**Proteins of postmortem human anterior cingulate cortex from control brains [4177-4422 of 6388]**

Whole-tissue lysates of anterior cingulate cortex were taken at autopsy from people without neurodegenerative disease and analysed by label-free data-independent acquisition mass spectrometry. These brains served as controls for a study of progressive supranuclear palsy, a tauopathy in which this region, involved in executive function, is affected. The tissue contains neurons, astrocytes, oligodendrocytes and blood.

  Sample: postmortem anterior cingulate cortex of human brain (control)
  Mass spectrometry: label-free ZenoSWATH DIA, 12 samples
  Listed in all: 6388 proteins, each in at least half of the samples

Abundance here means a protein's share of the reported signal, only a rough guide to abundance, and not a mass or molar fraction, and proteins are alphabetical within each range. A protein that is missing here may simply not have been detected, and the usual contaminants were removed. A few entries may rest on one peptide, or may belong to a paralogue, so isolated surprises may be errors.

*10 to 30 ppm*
AASS (Alpha-aminoadipic semialdehyde synthase, mitochondrial); ABCA5 (Cholesterol transporter ABCA5); ABHD6 (Monoacylglycerol lipase ABHD6); ACBD3 (Golgi resident protein GCP60); ACTL6B (Actin-like protein 6B); ADARB1 (Double-stranded RNA-specific editase 1); ADCY9 (Adenylate cyclase type 9); ADGRB2 (Adhesion G protein-coupled receptor B2); ADGRG1 (Adhesion G-protein coupled receptor G1); ADHFE1 (Hydroxyacid-oxoacid transhydrogenase, mitochondrial).
ADPRHL1 (Inactive ADP-ribosyltransferase ARH2); ALG2 (Alpha-1,3/1,6-mannosyltransferase ALG2); AMIGO1 (Amphoterin-induced protein 1); ANKRD24 (Ankyrin repeat domain-containing protein 24); APLP2 (Amyloid beta precursor like protein 2); ARG2 (Arginase-2, mitochondrial); ARHGAP12 (Rho GTPase-activating protein 12); ARHGEF18 (Rho guanine nucleotide exchange factor 18); ASPHD2 (Aspartate beta-hydroxylase domain-containing protein 2); BID (BH3-interacting domain death agonist).
BLTP1 (Bridge-like lipid transfer protein family member 1); BNIP3 (BCL2/adenovirus E1B 19 kDa protein-interacting protein 3); BORCS6 (BLOC-1-related complex subunit 6); C12orf57 (Protein C10); C1QTNF5 (Complement C1q tumor necrosis factor-related protein 5); C9 (Complement component C9); CACHD1 (VWFA and cache domain-containing protein 1); CAMLG (Guided entry of tail-anchored proteins factor CAMLG); CBX4 (E3 SUMO-protein ligase CBX4); CCDC51 (Mitochondrial potassium channel).
CCDC91 (Coiled-coil domain-containing protein 91); CD46 (Membrane cofactor protein); CDC16 (Cell division cycle protein 16 homolog); CDH18 (Cadherin-18); CLCN4 (H(+)/Cl(-) exchange transporter 4); CLCN7 (H(+)/Cl(-) exchange transporter 7); CLEC16A (Protein CLEC16A); CLTCL1 (Clathrin heavy chain 2); CMIP (C-Maf-inducing protein); CNDP1 (Beta-Ala-His dipeptidase).
CNNM3 (Metal transporter CNNM3); COG6 (Conserved oligomeric Golgi complex subunit 6); COG7 (Conserved oligomeric Golgi complex subunit 7); COMMD7 (COMM domain-containing protein 7); COPS7B (COP9 signalosome complex subunit 7b); COX6A1 (Cytochrome c oxidase subunit 6A1, mitochondrial); COX6B1 (Cytochrome c oxidase subunit 6B1); CPM (Carboxypeptidase M); CPS1 (Carbamoyl-phosphate synthase [ammonia], mitochondrial); CPSF7 (Cleavage and polyadenylation specificity factor subunit 7).
CPTP (Ceramide-1-phosphate transfer protein); CPVL (Probable serine carboxypeptidase CPVL); CSMD2 (CUB and sushi domain-containing protein 2); CTIF (CBP80/20-dependent translation initiation factor); CTSA (Lysosomal protective protein); CTSG (Cathepsin G); CTTNBP2 (Cortactin-binding protein 2); CYBB (NADPH oxidase 2); DCTD (Deoxycytidylate deaminase); DDX3Y (ATP-dependent RNA helicase DDX3Y).
DEK (Protein DEK); DGKI (Diacylglycerol kinase iota); DHODH (Dihydroorotate dehydrogenase (quinone), mitochondrial); DIAPH2 (Protein diaphanous homolog 2); DPAGT1 (UDP-N-acetylglucosamine--dolichyl-phosphate N-acetylglucosaminephosphotransferase); EIF3J (Eukaryotic translation initiation factor 3 subunit J); ELMOD2 (ELMO domain-containing protein 2); ELP2 (Elongator complex protein 2); EPHB3 (Ephrin type-B receptor 3); ERGIC3 (Endoplasmic reticulum-Golgi intermediate compartment protein 3).
ERMN (Ermin); FAIM (Fas apoptotic inhibitory molecule 1); FAM120B (Constitutive coactivator of peroxisome proliferator-activated receptor gamma); FAM131B (Protein FAM131B); FAM234B (Protein FAM234B); FCGR1A (High affinity immunoglobulin gamma Fc receptor I); FCHO1 (F-BAR domain only protein 1); FGFR3 (Fibroblast growth factor receptor 3); FLAD1 (FAD synthase); FMN2 (Formin-2).
FNTB (Protein farnesyltransferase subunit beta); FRK (Tyrosine-protein kinase FRK); FRMD4A (FERM domain-containing protein 4A); GABRA5 (Gamma-aminobutyric acid receptor subunit alpha-5); GALNT2 (Polypeptide N-acetylgalactosaminyltransferase 2); GALT (Galactose-1-phosphate uridylyltransferase); GMPR (GMP reductase 1); GRK6 (G protein-coupled receptor kinase 6); HACE1 (E3 ubiquitin-protein ligase HACE1); HLA-DRB1 (HLA class II histocompatibility antigen, DRB1 beta chain).
HS1BP3 (HCLS1-binding protein 3); IFIT1 (Antiviral innate immune response effector IFIT1); IFIT3 (Interferon-induced protein with tetratricopeptide repeats 3); IFT25 (Intraflagellar transport protein 25 homolog); IGFBP7 (Insulin-like growth factor-binding protein 7); IGHV3OR16-12 (Immunoglobulin heavy variable 3/OR16-12 (non-functional)); IGSF1 (Immunoglobulin superfamily member 1); IQSEC3 (IQ motif and SEC7 domain-containing protein 3); ISLR (Immunoglobulin superfamily containing leucine-rich repeat protein); KAZN (Kazrin).
KGD4 (Alpha-ketoglutarate dehydrogenase component 4); KIAA0319L (Dyslexia-associated protein KIAA0319-like protein); KIF21B (Kinesin-like protein KIF21B); KNDC1 (Kinase non-catalytic C-lobe domain-containing protein 1); L3HYPDH (Trans-3-hydroxy-L-proline dehydratase); LINGO2 (Leucine-rich repeat and immunoglobulin-like domain-containing nogo receptor-interacting protein 2); LMAN2L (VIP36-like protein); LRFN5 (Leucine-rich repeat and fibronectin type-III domain-containing protein 5); LRIG1 (Leucine-rich repeats and immunoglobulin-like domains protein 1); LRRC73 (Leucine-rich repeat-containing protein 73).
LRRC8B (Volume-regulated anion channel subunit LRRC8B); LSM6 (U6 snRNA-associated Sm-like protein LSm6); LTF (Lactotransferrin); MAGI3 (Membrane-associated guanylate kinase, WW and PDZ domain-containing protein 3); MAP2K7 (Dual specificity mitogen-activated protein kinase kinase 7); MAP4K4 (Mitogen-activated protein kinase kinase kinase kinase 4); MAPK8IP2 (C-Jun-amino-terminal kinase-interacting protein 2); MAVS (Mitochondrial antiviral-signaling protein); MBOAT2 (Membrane-bound glycerophospholipid O-acyltransferase 2); MCTP1 (Multiple C2 and transmembrane domain-containing protein 1).
MEMO1 (Protein MEMO1); MIA3 (Transport and Golgi organization protein 1 homolog); MOAP1 (Modulator of apoptosis 1); MOSPD2 (Motile sperm domain-containing protein 2); MRPL11 (Large ribosomal subunit protein uL11m); MRPL18 (Large ribosomal subunit protein uL18m); MRPL39 (Large ribosomal subunit protein mL39); MRPL44 (Large ribosomal subunit protein mL44); MTA2 (Metastasis-associated protein MTA2); NACA4P (Putative nascent polypeptide-associated complex subunit alpha-like protein).
NAGA (Alpha-N-acetylgalactosaminidase); NAT10 (RNA cytidine acetyltransferase); NAV1 (Neuron navigator 1); NME7 (Nucleoside diphosphate kinase homolog 7); NMT2 (Glycylpeptide N-tetradecanoyltransferase 2); NOP9 (Nucleolar protein 9); NUBP1 (Cytosolic Fe-S cluster assembly factor NUBP1); NUBP2 (Cytosolic Fe-S cluster assembly factor NUBP2); NUDT12 (NAD-capped RNA hydrolase NUDT12); NUDT18 (8-oxo-dGDP phosphatase NUDT18).
NUP210 (Nuclear pore membrane glycoprotein 210); NUP62 (Nuclear pore glycoprotein p62); NUP88 (Nuclear pore complex protein Nup88); OLFML1 (Olfactomedin-like protein 1); OSBP2 (Oxysterol-binding protein 2); OSBPL3 (Oxysterol-binding protein-related protein 3); OSBPL6 (Oxysterol-binding protein-related protein 6); OXSM (3-oxoacyl-[acyl-carrier-protein] synthase, mitochondrial); PACSIN3 (Protein kinase C and casein kinase substrate in neurons protein 3); PAK5 (Serine/threonine-protein kinase PAK 5).
PANX1 (Pannexin-1); PDCL (Phosducin-like protein); PDE4A (3',5'-cyclic-AMP phosphodiesterase 4A); PDE4B (3',5'-cyclic-AMP phosphodiesterase 4B); PDE4DIP (Myomegalin); PDXDC1 (Pyridoxal-dependent decarboxylase domain-containing protein 1); PDZD8 (PDZ domain-containing protein 8); PIKFYVE (1-phosphatidylinositol 3-phosphate 5-kinase); PKP2 (Plakophilin-2); PLG (Plasminogen).
PNMA1 (Paraneoplastic antigen Ma1); PODXL2 (Podocalyxin-like protein 2); POLR2C (DNA-directed RNA polymerase II subunit RPB3); POLR2E (DNA-directed RNA polymerases I, II, and III subunit RPABC1); PPM1J (Protein phosphatase 1J); PPM1L (Protein phosphatase 1L); PPP6R1 (Serine/threonine-protein phosphatase 6 regulatory subunit 1); PRPF40A (Pre-mRNA-processing factor 40 homolog A); PTPRJ (Receptor-type tyrosine-protein phosphatase eta); PTRH2 (Peptidyl-tRNA hydrolase 2, mitochondrial).
PWP1 (Periodic tryptophan protein 1 homolog); RAB11FIP2 (Rab11 family-interacting protein 2); RAB29 (Ras-related protein Rab-7L1); RAB34 (Ras-related protein Rab-34); RAB9B (Ras-related protein Rab-9B); RAD21 (Double-strand-break repair protein rad21 homolog); RAD50 (DNA repair protein RAD50); RALYL (RNA-binding Raly-like protein); RAPH1 (Ras-associated and pleckstrin homology domains-containing protein 1); RB1CC1 (RB1-inducible coiled-coil protein 1).
RBM25 (RNA-binding protein 25); RBP4 (Retinol-binding protein 4); RENBP (N-acylglucosamine 2-epimerase); RGMA (Repulsive guidance molecule A); RIN1 (Ras and Rab interactor 1); RINT1 (RAD50-interacting protein 1); RMND5A (E3 ubiquitin-protein transferase RMND5A); RNF214 (RING finger protein 214); RNF34 (E3 ubiquitin-protein ligase RNF34); ROCK1 (Rho-associated protein kinase 1).
RPL31 (Large ribosomal subunit protein eL31); RPS10 (Small ribosomal subunit protein eS10); RPS27L (Ribosomal protein eS27-like); RPS6KA1 (Ribosomal protein S6 kinase alpha-1); SASH1 (SAM and SH3 domain-containing protein 1); SCIN (Scinderin); SCN8A (Sodium channel protein type 8 subunit alpha); SERAC1 (Protein SERAC1); SF1 (Splicing factor 1); SHMT1 (Serine hydroxymethyltransferase, cytosolic).
SLC18B1 (MFS-type transporter SLC18B1); SLC4A7 (Sodium bicarbonate cotransporter 3); SLFNL1 (Schlafen-like protein 1); SLITRK1 (SLIT and NTRK-like protein 1); SMARCA2 (SWI/SNF-related matrix-associated actin-dependent regulator of chromatin subfamily A member 2); SMARCA5 (SWI/SNF-related matrix-associated actin-dependent regulator of chromatin subfamily A member 5); SMARCB1 (SWI/SNF-related matrix-associated actin-dependent regulator of chromatin subfamily B member 1); SNN (Stannin); SNRK (SNF-related serine/threonine-protein kinase); SPRED1 (Sprouty-related, EVH1 domain-containing protein 1).
STAC2 (SH3 and cysteine-rich domain-containing protein 2); STAMBPL1 (AMSH-like protease); STAU2 (Double-stranded RNA-binding protein Staufen homolog 2); STEAP2 (Metalloreductase STEAP2); SURF1 (Surfeit locus protein 1); SYNDIG1 (Synapse differentiation-inducing gene protein 1); TARS2 (Threonine--tRNA ligase, mitochondrial); TBC1D1 (TBC1 domain family member 1); TBC1D22A (TBC1 domain family member 22A); TBC1D5 (TBC1 domain family member 5).
TBL1XR1 (F-box-like/WD repeat-containing protein TBL1XR1); TCF25 (Ribosome quality control complex subunit TCF25); TIA1 (Cytotoxic granule associated RNA binding protein TIA1); TIAM1 (Rho guanine nucleotide exchange factor TIAM1); TMEM143 (Transmembrane protein 143); TMEM181 (Transmembrane protein 181); TMEM192 (Transmembrane protein 192); TMEM275 (Transmembrane protein 275); TNS2 (Tensin-2); TP53I3 (Quinone oxidoreductase PIG3).
TRA2A (Transformer-2 protein homolog alpha); TRAPPC13 (Trafficking protein particle complex subunit 13); TRIM46 (Tripartite motif-containing protein 46); TSPAN7 (Tetraspanin-7); UBASH3B (Ubiquitin-associated and SH3 domain-containing protein B); UBE2R2 (Ubiquitin-conjugating enzyme E2 R2); UBE3B (Ubiquitin-protein ligase E3B); UBL3 (Ubiquitin-like protein 3); USP32 (Ubiquitin carboxyl-terminal hydrolase 32); VPS41 (Vacuolar protein sorting-associated protein 41 homolog).
VTN (Vitronectin); WASHC2A (WASH complex subunit 2A); WRNIP1 (ATPase WRNIP1); ZNF365 (Protein ZNF365); ZW10 (Centromere/kinetochore protein zw10 homolog); ZYX (Zyxin).